== Sus scrofa A0A480J3H0 (Translocon-associated protein subunit alpha) ==

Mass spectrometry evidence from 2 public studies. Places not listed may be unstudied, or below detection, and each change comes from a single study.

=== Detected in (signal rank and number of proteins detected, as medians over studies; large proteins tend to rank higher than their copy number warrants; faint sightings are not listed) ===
- small intestine submucosa	#780 of 1300 (1 study)
- vocal fold	#970 of 1600 (1 study)

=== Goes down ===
- 240 days vs 60 days of age, in backfat of Ningxiang barrow pigs: 1.3-fold (n=3)